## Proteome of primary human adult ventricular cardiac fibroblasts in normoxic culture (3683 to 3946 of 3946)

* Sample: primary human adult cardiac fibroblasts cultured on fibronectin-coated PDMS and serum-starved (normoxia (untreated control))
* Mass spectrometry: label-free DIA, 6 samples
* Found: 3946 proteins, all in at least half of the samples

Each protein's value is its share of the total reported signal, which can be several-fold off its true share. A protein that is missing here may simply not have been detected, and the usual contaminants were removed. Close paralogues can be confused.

gene_name,accession,name,share (ppm),detected_in
MRPS10,P82664,Small ribosomal subunit protein uS10m,5.6,4/6
PRKCI,P41743,Protein kinase C iota type,5.6,5/6
TYMP,P19971,Thymidine phosphorylase,5.6,5/6
GALNT4,Q8N4A0,Polypeptide N-acetylgalactosaminyltransferase 4,5.6,6/6
IREB2,P48200,Iron-responsive element-binding protein 2,5.6,5/6
ABHD11,Q8NFV4,sn-1-specific diacylglycerol lipase ABHD11,5.6,6/6
SERPINI1,Q99574,Neuroserpin,5.5,6/6
PLEKHA1,Q9HB21,Pleckstrin homology domain-containing family A member 1,5.5,5/6
LSM6,P62312,U6 snRNA-associated Sm-like protein LSm6,5.5,4/6
TRIM4,Q9C037,E3 ubiquitin-protein ligase TRIM4,5.5,6/6
SLC27A4,Q6P1M0,Long-chain fatty acid transport protein 4,5.5,6/6
NELFE,P18615,Negative elongation factor E,5.5,6/6
MCOLN1,Q9GZU1,Mucolipin-1,5.4,6/6
UBXN7,O94888,UBX domain-containing protein 7,5.4,5/6
UEVLD,Q8IX04,Ubiquitin-conjugating enzyme E2 variant 3,5.4,5/6
KRT19,P08727,"Keratin, type I cytoskeletal 19",5.4,3/6
MVK,Q03426,Mevalonate kinase,5.4,5/6
KCNAB2,Q13303,Voltage-gated potassium channel subunit beta-2,5.4,6/6
TRIM32,Q13049,E3 ubiquitin-protein ligase TRIM32,5.4,5/6
IFNGR1,P15260,Interferon gamma receptor 1,5.3,4/6
UBAC2,Q8NBM4,Ubiquitin-associated domain-containing protein 2,5.3,6/6
SNX21,Q969T3,Sorting nexin-21,5.3,5/6
CDK11B/CDK11A,P21127,Cyclin-dependent kinase 11B,5.3,4/6
SMNDC1,O75940,Survival of motor neuron-related-splicing factor 30,5.3,6/6
LPAR1,Q92633,Lysophosphatidic acid receptor 1,5.3,6/6
PHACTR2,O75167,Phosphatase and actin regulator 2,5.3,5/6
ATG13,O75143,Autophagy-related protein 13,5.2,6/6
TRAPPC2/TRAPPC2B,P0DI81,Trafficking protein particle complex subunit 2,5.2,3/6
POP1,Q99575,Ribonucleases P/MRP protein subunit POP1,5.2,6/6
FHIP2A,Q5W0V3,FHF complex subunit HOOK interacting protein 2A,5.2,5/6
TBCD,Q9BTW9,Tubulin-specific chaperone D,5.2,5/6
CCDC127,Q96BQ5,Coiled-coil domain-containing protein 127,5.2,5/6
AP1S2,P56377,AP-1 complex subunit sigma-2,5.2,6/6
GNPAT,O15228,Dihydroxyacetone phosphate acyltransferase,5.1,5/6
CRADD,P78560,Death domain-containing protein CRADD,5.1,4/6
EPM2AIP1,Q7L775,EPM2A-interacting protein 1,5.1,6/6
WWTR1,Q9GZV5,WW domain-containing transcription regulator protein 1,5.1,6/6
AEBP1,Q8IUX7,Adipocyte enhancer-binding protein 1,5.1,3/6
KIF13A,Q9H1H9,Kinesin-like protein KIF13A,5,5/6
NLE1,Q9NVX2,Notchless protein homolog 1,5,6/6
CCM2,Q9BSQ5,Cerebral cavernous malformations 2 protein,5,4/6
LRRN4CL,Q8ND94,LRRN4 C-terminal-like protein,5,3/6
CASP4,P49662,Caspase-4,5,5/6
YME1L1,Q96TA2,ATP-dependent zinc metalloprotease YME1L1,4.9,5/6
TBC1D10B,Q4KMP7,TBC1 domain family member 10B,4.9,6/6
CMTR1,Q8N1G2,Cap-specific mRNA (nucleoside-2'-O-)-methyltransferase 1,4.9,6/6
TRIM21,P19474,E3 ubiquitin-protein ligase TRIM21,4.9,6/6
SLC35F6,Q8N357,Solute carrier family 35 member F6,4.9,6/6
TRMT11,Q7Z4G4,tRNA (guanine(10)-N(2))-methyltransferase TRMT11,4.9,4/6
HMGN4,O00479,High mobility group nucleosome-binding domain-containing protein 4,4.8,5/6
KYAT1,Q16773,Kynurenine--oxoglutarate transaminase 1,4.8,5/6
ZC3HC1,Q86WB0,Zinc finger C3HC-type protein 1,4.8,5/6
ITGA6,P23229,Integrin alpha-6,4.7,4/6
MTREX,P42285,Exosome RNA helicase MTR4,4.7,4/6
AAMP,Q13685,Angio-associated migratory cell protein,4.7,6/6
RPP38,P78345,Ribonuclease P protein subunit p38,4.7,3/6
VAV2,P52735,Guanine nucleotide exchange factor VAV2,4.7,4/6
DKK3,Q9UBP4,Dickkopf-related protein 3,4.7,3/6
UTP3,Q9NQZ2,Something about silencing protein 10,4.7,4/6
RCL1,Q9Y2P8,RNA 3'-terminal phosphate cyclase-like protein,4.6,5/6
TMEM70,Q9BUB7,"Transmembrane protein 70, mitochondrial",4.6,4/6
TAPT1,Q6NXT6,Transmembrane anterior posterior transformation protein 1 homolog,4.6,5/6
TRIP12,Q14669,E3 ubiquitin-protein ligase TRIP12,4.6,4/6
FAM234A,Q9H0X4,Protein FAM234A,4.6,5/6
CUEDC1,Q9NWM3,CUE domain-containing protein 1,4.5,4/6
PFDN4,Q9NQP4,Prefoldin subunit 4,4.5,4/6
MKRN2,Q9H000,E3 ubiquitin-protein ligase makorin-2,4.5,5/6
YTHDF1,Q9BYJ9,YTH domain-containing family protein 1,4.5,6/6
MINK1,Q8N4C8,Misshapen-like kinase 1,4.5,6/6
SKIC3,Q6PGP7,Superkiller complex protein 3,4.5,5/6
MYO18A,Q92614,Unconventional myosin-XVIIIa,4.5,6/6
AIFM2,Q9BRQ8,Ferroptosis suppressor protein 1,4.4,5/6
CNPY4,Q8N129,Protein canopy homolog 4,4.4,4/6
COL16A1,Q07092,Collagen alpha-1(XVI) chain,4.4,4/6
GRWD1,Q9BQ67,Glutamate-rich WD repeat-containing protein 1,4.4,4/6
EMILIN1,Q9Y6C2,EMILIN-1,4.4,5/6
IRF2BP2/IRF2BPL,Q7Z5L9,Interferon regulatory factor 2-binding protein 2,4.4,5/6
S100A4,P26447,Protein S100-A4,4.4,3/6
SLC30A1,Q9Y6M5,Proton-coupled zinc antiporter SLC30A1,4.4,3/6
COL14A1,Q05707,Collagen alpha-1(XIV) chain,4.3,4/6
RPP40,O75818,Ribonuclease P protein subunit p40,4.3,5/6
CCDC9B,Q6ZUT6,Coiled-coil domain-containing protein 9B,4.3,6/6
CDK1,P06493,Cyclin-dependent kinase 1,4.3,4/6
CPE,P16870,Carboxypeptidase E,4.3,5/6
CLASP1,Q7Z460,CLIP-associating protein 1,4.3,5/6
C19orf25,Q9UFG5,UPF0449 protein C19orf25,4.3,4/6
NISCH,Q9Y2I1,Nischarin,4.2,6/6
ITCH,Q96J02,E3 ubiquitin-protein ligase Itchy homolog,4.2,5/6
PPP1R10,Q96QC0,Serine/threonine-protein phosphatase 1 regulatory subunit 10,4.2,6/6
GBF1,Q92538,Golgi-specific brefeldin A-resistance guanine nucleotide exchange factor 1,4.2,5/6
AMDHD2,Q9Y303,N-acetylglucosamine-6-phosphate deacetylase,4.2,3/6
FST,P19883,Follistatin,4.2,5/6
ATP6V1F,Q16864,V-type proton ATPase subunit F,4.2,4/6
CLN3,Q13286,Battenin,4.2,5/6
FCHSD1,Q86WN1,F-BAR and double SH3 domains protein 1,4.2,5/6
SLC6A6,P31641,Sodium- and chloride-dependent taurine transporter,4.2,5/6
MLST8,Q9BVC4,Target of rapamycin complex subunit LST8,4.1,5/6
EXOSC1,Q9Y3B2,Exosome complex component CSL4,4.1,5/6
PFDN1,O60925,Prefoldin subunit 1,4.1,3/6
PRRX1,P54821,Paired mesoderm homeobox protein 1,4.1,6/6
PNN,Q9H307,Pinin,4.1,4/6
PPP1R13L,Q8WUF5,RelA-associated inhibitor,4.1,6/6
DNAJC5,Q9H3Z4,DnaJ homolog subfamily C member 5,4.1,5/6
SIRT5,Q9NXA8,"NAD-dependent protein deacylase sirtuin-5, mitochondrial",4.1,5/6
FAF1,Q9UNN5,FAS-associated factor 1,4.1,6/6
SNRPF,P62306,Small nuclear ribonucleoprotein F,4,4/6
UQCC2,Q9BRT2,Ubiquinol-cytochrome c reductase complex assembly factor 2,4,4/6
DDX47,Q9H0S4,Probable ATP-dependent RNA helicase DDX47,4,5/6
COX7A2,P14406,"Cytochrome c oxidase subunit 7A2, mitochondrial",4,3/6
CC2D1B,Q5T0F9,Coiled-coil and C2 domain-containing protein 1B,4,4/6
HSP90AB4P,Q58FF6,Putative heat shock protein HSP 90-beta 4,4,3/6
ITPRID2,P28290,Protein ITPRID2,4,5/6
SNX30,Q5VWJ9,Sorting nexin-30,3.9,5/6
PLXNA1,Q9UIW2,Plexin-A1,3.9,5/6
PLRG1,O43660,Pleiotropic regulator 1,3.9,4/6
MFAP1,P55081,Microfibrillar-associated protein 1,3.9,6/6
MGMT,P16455,Methylated-DNA--protein-cysteine methyltransferase,3.9,4/6
LPCAT3,Q6P1A2,Lysophospholipid acyltransferase 5,3.9,4/6
RANBP2,P49792,E3 SUMO-protein ligase RanBP2,3.8,6/6
NTAN1,Q96AB6,Protein N-terminal asparagine amidohydrolase,3.8,4/6
NR2F2,P24468,COUP transcription factor 2,3.8,3/6
B3GLCT,Q6Y288,"Beta-1,3-glucosyltransferase",3.8,6/6
NEO1,Q92859,Neogenin,3.8,4/6
LSG1,Q9H089,Large subunit GTPase 1 homolog,3.8,5/6
BLOC1S3,Q6QNY0,Biogenesis of lysosome-related organelles complex 1 subunit 3,3.8,3/6
CD276,Q5ZPR3,CD276 antigen,3.8,4/6
APOL3,O95236,Apolipoprotein L3,3.8,6/6
GID8,Q9NWU2,Glucose-induced degradation protein 8 homolog,3.7,4/6
B3GAT3,O94766,Galactosylgalactosylxylosylprotein 3-beta-glucuronosyltransferase 3,3.7,6/6
SRPK2,P78362,SRSF protein kinase 2,3.7,4/6
RAB3GAP2,Q9H2M9,Rab3 GTPase-activating protein non-catalytic subunit,3.7,4/6
EIF2D,P41214,Eukaryotic translation initiation factor 2D,3.6,4/6
SELENOS,Q9BQE4,Selenoprotein S,3.6,4/6
EHBP1L1,Q8N3D4,EH domain-binding protein 1-like protein 1,3.6,5/6
RMC1,Q96DM3,Regulator of MON1-CCZ1 complex,3.6,6/6
EXTL2,Q9UBQ6,Exostosin-like 2,3.6,5/6
HDHD5,Q9BXW7,Haloacid dehalogenase-like hydrolase domain-containing 5,3.5,3/6
STXBP2,Q15833,Syntaxin-binding protein 2,3.5,3/6
ALG12,Q9BV10,"Dol-P-Man:Man(7)GlcNAc(2)-PP-Dol alpha-1,6-mannosyltransferase",3.5,6/6
BAIAP2,Q9UQB8,BAR/IMD domain-containing adapter protein 2,3.5,4/6
GLYR1,Q49A26,Cytokine-like nuclear factor N-PAC,3.5,4/6
MRPL33,O75394,Large ribosomal subunit protein bL33m,3.5,6/6
TRPT1,Q86TN4,tRNA 2'-phosphotransferase 1,3.4,6/6
TXN2,Q99757,"Thioredoxin, mitochondrial",3.4,4/6
RELCH,Q9P260,RAB11-binding protein RELCH,3.4,4/6
VCPIP1,Q96JH7,Deubiquitinating protein VCPIP1,3.4,5/6
PRP4K,Q13523,Serine/threonine-protein kinase PRP4 homolog,3.3,4/6
PPP1R21,Q6ZMI0,Protein phosphatase 1 regulatory subunit 21,3.3,5/6
ENPP1,P22413,Ectonucleotide pyrophosphatase/phosphodiesterase family member 1,3.3,3/6
GPHN,Q9NQX3,Gephyrin,3.3,4/6
TMEM200A,Q86VY9,Transmembrane protein 200A,3.3,4/6
NAA25,Q14CX7,"N-alpha-acetyltransferase 25, NatB auxiliary subunit",3.3,5/6
ATP5MK,Q96IX5,"ATP synthase F(0) complex subunit k, mitochondrial",3.2,5/6
C3orf38,Q5JPI3,Uncharacterized protein C3orf38,3.2,5/6
CDC73,Q6P1J9,Parafibromin,3.2,6/6
SDR39U1,Q9NRG7,Epimerase family protein SDR39U1,3.2,6/6
AXL,P30530,Tyrosine-protein kinase receptor UFO,3.1,5/6
SNX8,Q9Y5X2,Sorting nexin-8,3.1,3/6
PPP6R1,Q9UPN7,Serine/threonine-protein phosphatase 6 regulatory subunit 1,3.1,6/6
RABL3,Q5HYI8,Rab-like protein 3,3,3/6
MTM1,Q13496,Myotubularin,3,5/6
EFR3A,Q14156,Protein EFR3 homolog A,3,4/6
CNOT9,Q92600,CCR4-NOT transcription complex subunit 9,3,3/6
RARS2,Q5T160,"Probable arginine--tRNA ligase, mitochondrial",3,4/6
RAB3IL1,Q8TBN0,Guanine nucleotide exchange factor for Rab-3A,3,5/6
MRRF,Q96E11,"Ribosome-recycling factor, mitochondrial",3,5/6
OS9,Q13438,Protein OS-9,2.9,4/6
COMMD8,Q9NX08,COMM domain-containing protein 8,2.9,4/6
SFN,P31947,14-3-3 protein sigma,2.9,3/6
ANAPC7,Q9UJX3,Anaphase-promoting complex subunit 7,2.9,3/6
PARP9,Q8IXQ6,Protein mono-ADP-ribosyltransferase PARP9,2.9,3/6
DNAJC2,Q99543,DnaJ homolog subfamily C member 2,2.9,5/6
PEAK1,Q9H792,Inactive tyrosine-protein kinase PEAK1,2.8,3/6
PRNP,P04156,Major prion protein,2.8,6/6
THOC6,Q86W42,THO complex subunit 6,2.8,3/6
STARD13,Q9Y3M8,StAR-related lipid transfer protein 13,2.7,5/6
PKN1,Q16512,Serine/threonine-protein kinase N1,2.7,4/6
HLA-E,P13747,"HLA class I histocompatibility antigen, alpha chain E",2.7,5/6
SEC16A,O15027,Protein transport protein Sec16A,2.6,4/6
SLC2A6,Q9UGQ3,"Solute carrier family 2, facilitated glucose transporter member 6",2.6,3/6
IL36G,Q9NZH8,Interleukin-36 gamma,2.6,3/6
GOLGA1,Q92805,Golgin subfamily A member 1,2.6,5/6
CLU,P10909,Clusterin,2.6,4/6
FNDC3A,Q9Y2H6,Fibronectin type-III domain-containing protein 3A,2.5,6/6
ANKRD17,O75179,Ankyrin repeat domain-containing protein 17,2.5,3/6
SSU72,Q9NP77,RNA polymerase II subunit A C-terminal domain phosphatase SSU72,2.5,4/6
DDX56,Q9NY93,Probable ATP-dependent RNA helicase DDX56,2.5,5/6
PHLDA3,Q9Y5J5,Pleckstrin homology-like domain family A member 3,2.5,4/6
DNTTIP2,Q5QJE6,Deoxynucleotidyltransferase terminal-interacting protein 2,2.5,5/6
CDK7,P50613,Cyclin-dependent kinase 7,2.5,5/6
STX6,O43752,Syntaxin-6,2.5,4/6
PELP1,Q8IZL8,"Proline-, glutamic acid- and leucine-rich protein 1",2.5,5/6
LAMA4,Q16363,Laminin subunit alpha-4,2.5,4/6
HEG1,Q9ULI3,Protein HEG homolog 1,2.5,5/6
RFC2,P35250,Replication factor C subunit 2,2.4,3/6
GAK,O14976,Cyclin-G-associated kinase,2.4,4/6
TBC1D2B,Q9UPU7,TBC1 domain family member 2B,2.4,6/6
CDC42BPA,Q5VT25,Serine/threonine-protein kinase MRCK alpha,2.4,5/6
DTD2,Q96FN9,D-aminoacyl-tRNA deacylase 2,2.3,6/6
GDF6,Q6KF10,Growth/differentiation factor 6,2.3,3/6
MGAT4B,Q9UQ53,"Alpha-1,3-mannosyl-glycoprotein 4-beta-N-acetylglucosaminyltransferase B",2.3,5/6
ANGPTL2,Q9UKU9,Angiopoietin-related protein 2,2.3,4/6
PPP4R2,Q9NY27,Serine/threonine-protein phosphatase 4 regulatory subunit 2,2.2,5/6
HPS5,Q9UPZ3,BLOC-2 complex member HPS5,2.2,5/6
UBQLN4,Q9NRR5,Ubiquilin-4,2.2,3/6
NUP107,P57740,Nuclear pore complex protein Nup107,2.2,4/6
TNFAIP2,Q03169,Tumor necrosis factor alpha-induced protein 2,2.2,4/6
ERCC3,P19447,General transcription and DNA repair factor IIH helicase/translocase subunit XPB,2.1,3/6
ATPAF2,Q8N5M1,ATP synthase mitochondrial F1 complex assembly factor 2,2,3/6
NDUFAF3,Q9BU61,NADH dehydrogenase [ubiquinone] 1 alpha subcomplex assembly factor 3,2,5/6
AFG2A,Q8NB90,ATPase family gene 2 protein homolog A,1.9,4/6
PTP4A2,Q12974,Protein tyrosine phosphatase type IVA 2,1.9,3/6
PLCB1,Q9NQ66,"1-phosphatidylinositol 4,5-bisphosphate phosphodiesterase beta-1",1.9,5/6
UBE2G1,P62253,Ubiquitin-conjugating enzyme E2 G1,1.9,3/6
DDX19B,Q9UMR2,ATP-dependent RNA helicase DDX19B,1.9,4/6
CRYL1,Q9Y2S2,Lambda-crystallin homolog,1.9,5/6
GDPGP1,Q6ZNW5,GDP-D-glucose phosphorylase 1,1.8,4/6
PTPMT1,Q8WUK0,Phosphatidylglycerophosphatase and protein-tyrosine phosphatase 1,1.8,4/6
TFPI2,P48307,Tissue factor pathway inhibitor 2,1.7,5/6
HEXIM1,O94992,Protein HEXIM1,1.7,4/6
TUBGCP2,Q9BSJ2,Gamma-tubulin complex component 2,1.7,5/6
ATG4B,Q9Y4P1,Cysteine protease ATG4B,1.7,3/6
STAT5B,P51692,Signal transducer and activator of transcription 5B,1.7,3/6
MCUB,Q9NWR8,"Calcium uniporter regulatory subunit MCUb, mitochondrial",1.7,3/6
SRPK1,Q96SB4,SRSF protein kinase 1,1.7,3/6
CTSV,O60911,Cathepsin L2,1.7,3/6
GPR108,Q9NPR9,Protein GPR108,1.6,4/6
AHCYL2,Q96HN2,Adenosylhomocysteinase 3,1.6,4/6
ANGPTL4,Q9BY76,Angiopoietin-related protein 4,1.6,4/6
EEFSEC,P57772,Selenocysteine-specific elongation factor,1.6,4/6
KIFAP3,Q92845,Kinesin-associated protein 3,1.6,4/6
ARAF,P10398,Serine/threonine-protein kinase A-Raf,1.6,3/6
CROT,Q9UKG9,Peroxisomal carnitine O-octanoyltransferase,1.6,5/6
ADO,Q96SZ5,2-aminoethanethiol dioxygenase,1.6,3/6
MACF1,Q9UPN3,"Microtubule-actin cross-linking factor 1, isoforms 1/2/3/4/5",1.5,3/6
CNST,Q6PJW8,Consortin,1.5,3/6
QRICH1,Q2TAL8,Transcriptional regulator QRICH1,1.5,3/6
BCAS3,Q9H6U6,BCAS3 microtubule associated cell migration factor,1.5,3/6
WASF3,Q9UPY6,Actin-binding protein WASF3,1.4,4/6
NDFIP1,Q9BT67,NEDD4 family-interacting protein 1,1.4,4/6
TPRKB,Q9Y3C4,EKC/KEOPS complex subunit TPRKB,1.4,4/6
GPKOW,Q92917,G-patch domain and KOW motifs-containing protein,1.4,3/6
DOCK7,Q96N67,Dedicator of cytokinesis protein 7,1.4,3/6
EXD2,Q9NVH0,Exonuclease 3'-5' domain-containing protein 2,1.4,4/6
B3GALT6,Q96L58,"Beta-1,3-galactosyltransferase 6",1.4,4/6
MAEA,Q7L5Y9,E3 ubiquitin-protein transferase MAEA,1.4,3/6
RBM28,Q9NW13,RNA-binding protein 28,1.3,3/6
TSPAN6,O43657,Tetraspanin-6,1.3,3/6
CCDC134,Q9H6E4,Coiled-coil domain-containing protein 134,1.2,3/6
IPO11,Q9UI26,Importin-11,1.2,3/6
CARD6,Q9BX69,Caspase recruitment domain-containing protein 6,1.2,4/6
BACC1,Q8IXM2,BPTF-associated chromatin complex component 1,1.1,3/6
YLPM1,P49750,YLP motif-containing protein 1,1.1,3/6
XPO7,Q9UIA9,Exportin-7,1.1,3/6
TNPO3,Q9Y5L0,Transportin-3,0.94,3/6
TCEAL4,Q96EI5,Transcription elongation factor A protein-like 4,0.91,3/6
S100P,P25815,Protein S100-P,0.85,3/6
BPIFB1,Q8TDL5,BPI fold-containing family B member 1,0.82,3/6
DIS3,Q9Y2L1,Exosome complex exonuclease RRP44,0.61,3/6
CCNDBP1,O95273,Cyclin-D1-binding protein 1,0.57,4/6
DNAJB12,Q9NXW2,DnaJ homolog subfamily B member 12,0.54,3/6
LTV1,Q96GA3,Protein LTV1 homolog,0.53,3/6
MIF4GD,A9UHW6,MIF4G domain-containing protein,0.52,3/6
CLCN7,P51798,H(+)/Cl(-) exchange transporter 7,0.5,3/6